# RBM27 RNA-binding protein 27 in Bos taurus [A0A3Q1M153]

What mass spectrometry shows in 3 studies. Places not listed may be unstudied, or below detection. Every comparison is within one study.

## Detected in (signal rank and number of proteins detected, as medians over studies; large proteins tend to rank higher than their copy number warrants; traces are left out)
• myoblasts [rank 2500 of 4800 (1 study)]
• MDBK cells (Bos taurus with Caprine alphaherpesvirus 1) [rank 2200 of 3100 (1 study)]
• testis [rank 2600 of 4400 (1 study)]

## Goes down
• primary bovine myoblast lines derived from skeletal muscle and expanded in culture; conventional differentiation medium vs undifferentiated myoblasts in myoblast medium: 1.4x (n=2)